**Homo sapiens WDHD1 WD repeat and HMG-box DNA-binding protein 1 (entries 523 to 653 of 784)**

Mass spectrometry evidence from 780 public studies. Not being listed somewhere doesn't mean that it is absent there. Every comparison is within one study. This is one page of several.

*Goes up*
• human RPE1 cells arrested in G1 with palbociclib; enlarged cells vs contact-inhibited cells, both in palbociclib for 6 days: 1.5x (n=3)
• culture supernatant of human THP-1 cells; TNF plus cycloheximide (24 h) vs before treatment: 5.8x (n=4)
• human U-2 OS osteosarcoma cells; 32 °C vs 37 °C in CPSF6 knockdown cells: 2.2x (n=4)
• chromatin fraction of human U2OS ARH3 knockout cells; olaparib vs DMSO, both ARH3 knockout with 90 min H2O2: 1.6x (n=4)

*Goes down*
• human 1BR3-hTERT immortalized fibroblasts; 6 Gy irradiation (48 h) vs untreated, in PBRM1 knockout cells: 3.3x (n=2)
• human 22Rv1 prostate cancer cells; PeS-9 (4 µM, 48 h) vs DMSO vehicle: 1.7x (n=3)
• human A431 epidermoid carcinoma cells; gefitinib (48 h) vs untreated, both with control siRNA: 1.3x (n=3)
• human A549 lung adenocarcinoma cells expressing ACE2 and H2B-mRFP, infected with SARS-CoV-2; MDM2 knockout vs non-targeting control, both infected with SARS-CoV-2: 2x (n=4)
• human A549 lung adenocarcinoma cells pre-treated with interferon alpha; RTCB knockout vs non-targeting control, both pre-treated with interferon alpha: 1.8x (n=4)
• human A549 lung adenocarcinoma cells; bleomycin (60 ug/mL, 72 h) vs DMSO control: 3.4x (n=5)
• human A549 lung adenocarcinoma cells; dexamethasone (1 µM, 48 h) vs untreated: 4.2x (n=4)
• human A549 lung carcinoma cells; cisplatin vs dimethylformamide vehicle: 2.9x (n=5)
• human A549-ACE2 cells; tubercidin vs DMSO, SARS-CoV infected: 1.5x (n=4)
• human A549-ACE2 cells; tubercidin vs DMSO, SARS-CoV-2 infected: 1.5x (n=4)
• human A673 Ewing sarcoma cells with doxycycline-inducible EWSR1-FLI1 shRNA; doxycycline-induced EWSR1-FLI1 knockdown vs untreated: 1.7x (n=3)
• differentiated polarized monolayers of human ARPE-19 cells; LPS (24 h) vs untreated: 1.4x (n=3)
• primary human brain microvascular endothelial cells expanded in culture; 100 µM paraquat (24 h) vs untreated: 4.3x (n=3)
• human BxPC-3 pancreatic ductal adenocarcinoma cells; RS-35d (20 µM, 24 h) vs DMSO vehicle: 3x (n=3)
• human CD4+ T cells infected in vitro with wild-type HIV-1; tazemetostat vs DMSO, wild-type HIV-1 infection: 1.6x (n=6)
• human cerebral organoids derived from stem cells; day 43 vs day 0 of differentiation: 1.5x (n=4)
• human cerebral organoids derived from stem cells; day 70 vs day 0 of differentiation: 1.7x (n=4)
• human cerebral organoids derived from stem cells; day 120 vs day 0 of differentiation: 1.6x (n=4)
• differentiated epithelial cells of human colon organoids grown in vitro vs stem cells of human colon organoids grown in vitro; differentiated cells vs stem cells: 1.7x (n=3)
• cultured human cells; covalent PIN1 inhibitor CL41 vs DMSO: 1.3x (n=2)
• human neural stem cells differentiated in culture for 14 days vs human neural stem cells in culture; 14 days of differentiation (PBS) vs undifferentiated: 1.9x (n=3)
• human DU145 prostate cancer cells; menadione vs untreated: 2.1x (n=4)
• embryoid bodies differentiated from human HS980 embryonic stem cells vs human HS980 embryonic stem cells; embryoid body differentiation vs undifferentiated stem cells: 1.6x (n=3)
• FACS-sorted erythroid cells from in vitro differentiation of human CD34+ hematopoietic stem and progenitor cells; orthochromatic stage vs polychromatophilic stage: 1.7x (n=4)
• human EW-22 Ewing sarcoma cells with doxycycline-inducible EWSR1-FLI1 shRNA; doxycycline-induced EWSR1-FLI1 knockdown vs untreated: 1.6x (n=3)
• human EW-3 Ewing sarcoma cells with doxycycline-inducible EWSR1-ERG shRNA; doxycycline-induced EWSR1-ERG knockdown vs untreated: 1.6x (n=3)
• human HCC827 lung adenocarcinoma cells; gefitinib-resistant HCC827/GR vs parental HCC827: 5.4x (n=3)
• human HCCLM3 hepatocellular carcinoma cells; TGFB1 (10 ng/mL, 48 h) vs untreated: 1.6x (n=3)
• human HCT116 colorectal cancer cells; miR-195-5p mimic vs negative control mimic: 1.9x (n=3)
• human HCT116 colorectal cancer cells; miR-497-5p mimic vs negative control mimic: 1.9x (n=3)
• human HCT116 cells; indisulam (24 h) vs DMSO: 1.5x (n=6)
• human HCT116 colorectal cancer cells; CSC-enriched spheroids in serum-free 3D culture vs adherent parental cells in serum-containing medium: 2.9x (n=3)
• human HEK293T cells; cysteine-free medium vs complete medium (24 h): 1.6x (n=4)
• human HEK293T cells; MG132 vs DMSO in cysteine-free medium: 1.6x (n=4)
• human HMC3 microglial cells; narciclasine (24 h) vs DMSO: 1.7x (n=3)
• human HMC3 microglial cells; Torin2 (24 h) vs DMSO: 1.6x (n=3)
• human HT29 colorectal cancer cells; PHD2 and GSTP1 double knockout vs control: 2x (n=3)
• human hTERT RPE-1 retinal pigment epithelial cells; ionizing radiation-induced senescence vs proliferating cells: 7.5x (n=4)
• human Huh7.5 hepatoma cells transduced with lentivirus; dengue virus 2 infection vs mock, in empty-vector control cells: 3.2x (n=5)
• human imBMEP-A immortalized bone marrow erythroid progenitor cells; day 7 vs day 0 of differentiation: 75x (n=8)
• NP-40-insoluble fraction of human IMR90 lung fibroblasts; replicative senescent vs proliferative: 2.5x (n=4)
• NP-40-insoluble fraction of human IMR90 lung fibroblasts; replicative senescent vs proliferative, both ATP-supplemented: 2.8x (n=4)
• NP-40-soluble fraction of human IMR90 lung fibroblasts; replicative senescent vs proliferative: 1.9x (n=4)
• total lysate of human IMR90 lung fibroblasts; replicative senescent vs proliferative: 2.3x (n=4)
• proliferative early-passage human IMR90 lung fibroblasts; Inflachromene (5 days) vs untreated: 12x (n=3)
• proliferative early-passage human IMR90 lung fibroblasts; DMAG-17 (3 days) vs untreated: 2.2x (n=3)
• proliferative early-passage human IMR90 lung fibroblasts; serum starvation (0.01% FBS, 1 day) vs complete medium: 7.8x (n=3)
• proliferative early-passage human IMR90 lung fibroblasts; hydrogen peroxide (2 h, lysed 24 h later) vs untreated: 2x (n=3)
• human IMR90 lung fibroblasts; replicative senescence vs proliferative cells: 1.9x (n=4)
• human hiPSC-derived Ngn2-induced neurons vs human hiPSCs; Ngn2-induced neurons (18 days) vs hiPSCs: 7.3x (n=2)
• H9 human embryonic stem cells differentiating into induced neurons by NGN2 induction; day 4 vs day 0 of neuronal differentiation: 1.8x (n=2)
• H9 human embryonic stem cells differentiating into induced neurons by NGN2 induction; day 6 vs day 0 of neuronal differentiation: 2x (n=2)
• H9 human embryonic stem cells differentiating into induced neurons by NGN2 induction; day 8 vs day 0 of neuronal differentiation: 3.1x (n=2)
• H9 human embryonic stem cells differentiating into induced neurons by NGN2 induction; day 10 vs day 0 of neuronal differentiation: 3.4x (n=2)
• H9 human embryonic stem cells differentiating into induced neurons by NGN2 induction; day 12 vs day 0 of neuronal differentiation: 4x (n=2)
• human iPSC-derived NGN2-induced glial-free excitatory neurons (igNeurons) differentiated from iPSCs; 9 days of differentiation vs undifferentiated iPSCs: 5x (n=3)
• human iPSC-derived cells carrying doxycycline-inducible NGN2, cultured feeder-free; day 7 of neuronal induction vs undifferentiated iPSCs: 17x (n=3)
• human iPSC-derived cells carrying doxycycline-inducible NGN2, cultured feeder-free; day 14 of neuronal induction vs undifferentiated iPSCs: 8.8x (n=3)
• human iPSC-derived cardiomyocytes; day 60 vs day 5 of maturation, wild type: quantified only in WT day 5 (n=3)
• human iPSC-derived cardiomyocytes; day 60 vs day 5 of maturation, cTnC D65A mutant: 13x (n=3)
• human iPSC-derived endothelial cells vs human induced pluripotent stem cells; iPSC-derived endothelial cells (day 21) vs undifferentiated iPSCs: 23x (n=3)
• human induced pluripotent stem cells differentiated into keratinocytes in culture; day 17 of differentiation vs day 0: 8.7x (n=5)
• human KOLF2.1J iPSCs differentiated into neurons in culture; day 7 of neuronal differentiation vs undifferentiated iPSCs: 20x (n=5)
• human KOLF2.1J iPSCs differentiated into neurons in culture; day 10 of neuronal differentiation vs undifferentiated iPSCs: 21x (n=5)
• human KOLF2.1J iPSCs differentiated into neurons in culture; day 14 of neuronal differentiation vs undifferentiated iPSCs: 33x (n=5)
• human KOLF2.1J iPSCs differentiated into neurons in culture; day 21 of neuronal differentiation vs undifferentiated iPSCs: 18x (n=5)
• human KOLF2.1J iPSCs differentiated into neurons in culture; day 28 of neuronal differentiation vs undifferentiated iPSCs: 13x (n=5)
• human NGN3-inducible iPSC-derived neurons (NGN3m line) differentiated in culture; day 5 vs day 0 of doxycycline-induced NGN3 differentiation: 9.8x (n=3)
• human NGN3-inducible iPSC-derived neurons (NGN3m line) differentiated in culture; day 5 vs day 3 of doxycycline-induced NGN3 differentiation: 7.9x (n=3)
• human Ff-I01 iPSCs differentiated into hepatocyte-like cells in 2D culture; day 4 of differentiation vs day 0 iPSCs: 2.8x (n=2)
• human Ff-I01 iPSCs differentiated into hepatocyte-like cells in 2D culture; day 7 of differentiation vs day 0 iPSCs: 3.4x (n=3)
• human Ff-I01 iPSCs differentiated into hepatocyte-like cells in 2D culture; day 9 of differentiation vs day 0 iPSCs: 3x (n=3)
• human Ff-I01 iPSCs differentiated into hepatocyte-like cells in 2D culture; day 11 of differentiation vs day 0 iPSCs: 4.6x (n=3); this study has 3 more such comparisons
• human K562 cells with SNORD127 gene inactivated; PMA vs untreated, in SNORD127-inactivated cells: 2x (n=3)
• human K562 cells with SNORD98 gene inactivated; PMA vs untreated, in SNORD98-inactivated cells: 1.8x (n=4)
• human K562 cells with SNORD91A gene inactivated; PMA vs untreated, in SNORD91A-inactivated cells: 1.8x (n=4)
• NP-40-soluble proteins of human K562 cells; heat shock (0 h recovery) vs mock shock: 1.4x (n=3)
• NP-40-soluble proteins of human K562 cells; heat shock (1 h recovery) vs mock shock: 1.4x (n=3)
• NP-40-soluble proteins of human K562 cells; heat shock (2 h recovery) vs mock shock: 1.3x (n=3)
• immortalized human KM155C25 skeletal muscle satellite cells; differentiation day 1 (24 h) vs proliferating myoblasts (day -1): 1.9x (n=3)
• immortalized human KM155C25 skeletal muscle satellite cells; differentiation day 2 (48 h) vs proliferating myoblasts (day -1): 2.8x (n=3)
• immortalized human KM155C25 skeletal muscle satellite cells; differentiation day 3 (72 h) vs proliferating myoblasts (day -1): 3.2x (n=3)
• immortalized human KM155C25 skeletal muscle satellite cells; differentiation day 4 (96 h) vs proliferating myoblasts (day -1): 3.3x (n=3)
• human LNCaP cells grown in charcoal-stripped serum medium; 10 nM R1881 vs ethanol vehicle: 5.1x (n=3)
• human LNCaP cells; compound T (48 h) vs DMSO: 1.6x (n=3)
• human LUHMES cells differentiated towards neurons in culture; day 15 of differentiation vs day 0, wild type: 3.6x (n=3)
• MM134 human lobular carcinoma cell xenograft tumours grown intraductally in mouse mammary glands; ovariectomy with vehicle vs intact mice with vehicle: 1.9x (n=5)
• human MCF10A cells; TGF-β1 (10 days) vs untreated: 1.3x (n=2)
• human MCF-7 breast cancer cells; FGF2 (24 h) vs control: 1.6x (n=3)
• human MCF-7 breast cancer cells; FGF4 (24 h) vs control: 1.6x (n=3)
• human MCF7 breast cancer cells; STARD7 shRNA knockdown vs control shRNA: 2.3x (n=3)
• human MDA-MB-231 breast cancer cells; palbociclib (7 days) vs DMSO, in serum-containing medium: 3.4x (n=2)
• human MDA-MB-231 breast cancer cells; palbociclib (7 days) vs DMSO, serum-free medium for the last 24 h: 3x (n=3)
• Mel-167 circulating melanoma tumor cell line with doxycycline-inducible CTTN shRNA; doxycycline-induced CTTN knockdown vs uninduced: 1.8x (n=3)
• human MHH-ES-1 Ewing sarcoma cells with doxycycline-inducible EWSR1-FLI1 shRNA; doxycycline-induced EWSR1-FLI1 knockdown vs untreated: 1.8x (n=3)
• human MM.1S multiple myeloma cells; palbociclib (24 h) vs DMSO: 1.6x (n=2)
• human MM.1S multiple myeloma cells; YKL-06-102 (24 h) vs DMSO: 1.4x (n=2)
• human MO3.13 oligodendroglial cell line; PMA (96 h) vs untreated: 1.9x (n=3)
• human MOLM-14 acute myeloid leukemia cells; 100 nM crenolanib vs DMSO control: 1.6x (n=3)
• human MOLM-14 acute myeloid leukemia cells; crenolanib plus HPI-1 combination vs DMSO control: 1.7x (n=3)
• human iPSC-derived patterned motor neurons; differentiation time point 10 vs time point 1: 2.5x (n=2)
• chromatin-enriched fraction of human H9 naive pluripotent stem cells; DNMT3L knockout vs wild type: 1.5x (n=3)
• human NB1 neuroblastoma cells; ALKAL2 with lorlatinib vs ALKAL2 alone, 24 h: 1.5x (n=2)
• human NCI-H1944 lung adenocarcinoma cells; IFN-γ (48 h) vs no IFN-γ, both with PTP4A1 siRNA: 1.5x (n=3)
• neural progenitor cells differentiated from human induced pluripotent stem cells vs human induced pluripotent stem cells; neural progenitor cells vs pluripotent stem cells: 2.1x (n=6)
• 3D neural stem cell spheroids derived from human SBAD2 iPSCs by neural induction vs human SBAD2 induced pluripotent stem cells; day 21 neural stem cells vs day 0 iPSCs: 1.9x (n=5)
• human OCI-Ly18 diffuse large B cell lymphoma cells; DOT1L inhibitor plus EZH2 inhibitor vs DMSO: 1.7x (n=4)
• human OMM2.5 uveal melanoma cells expressing Cas9 with a doxycycline-inducible CDS2 sgRNA; doxycycline-induced CDS2 knockout vs DMSO vehicle: 2x (n=3)
• human high-grade serous ovarian cancer cells; MEK inhibitor (72 h) vs DMSO: quantified only in DMSO (n=3)
• human PANC-1 pancreatic cancer cells; RMC-7977 (168 h) vs DMSO: 2.5x (n=3)
• human pancreatic ductal adenocarcinoma cells; sotorasib (3 days) vs DMSO: 1.5x (n=3)
• human pancreatic ductal adenocarcinoma cells; sotorasib (5 days) vs DMSO: 2.2x (n=3)
• pancreatic cells differentiated in vitro from human embryonic stem cell line HUES8; day 59 duct-like organoids vs day 13 pancreatic progenitors: 1.7x (n=3)
• human PC3 cells; compound T (48 h) vs DMSO: 1.8x (n=3)
• human PC-3 prostate cancer cells; β-boswellic acid (50 µM, 48 h) vs untreated: 2.7x (n=3)
• human ReNcell neural stem cells differentiated into neurons; day 3 vs day 0 of neuronal induction, 2D culture: 4.6x (n=2)
• human ReNcell neural stem cells differentiated into neurons; day 8 vs day 0 of neuronal induction, 2D culture: 5.7x (n=2)
• human ReNcell neural stem cells differentiated into neurons; day 18 vs day 0 of neuronal induction, 2D culture: 3.9x (n=2)
• human ReNcell neural stem cells differentiated into neurons; day 3 vs day 0 of neuronal induction, 3D culture: 2x (n=2); this study has 2 more such comparisons
• human RPTEC/TERT1 renal proximal tubular epithelial cells; FLCN knockout vs FLCN wild-type: 2.9x (n=3)
• human SH-SY5Y neuroblastoma cells; differentiated vs undifferentiated, wild type: 1.8x (n=3)
• human SH-SY5Y neuroblastoma cells; FT671 vs DMSO, undifferentiated: 2.5x (n=3)
• human SH-SY5Y neuroblastoma cells; retinoic acid in 10% FBS for 6 days vs undifferentiated: 2x (n=3)
• human SH-SY5Y neuroblastoma cells; retinoic acid then retinoic acid plus TPA in 10% FBS for 6 days vs undifferentiated: 3x (n=3)
• human SH-SY5Y neuroblastoma cells; retinoic acid then retinoic acid plus TPA in 3% FBS for 6 days vs undifferentiated: 1.7x (n=3)
• human SH-SY5Y neuroblastoma cells; differentiation for 10 days vs undifferentiated, wild type: 11x (n=3)
• human SKBR3 cells; 10-fold excess cysteine vs complete medium (24 h): 1.5x (n=3)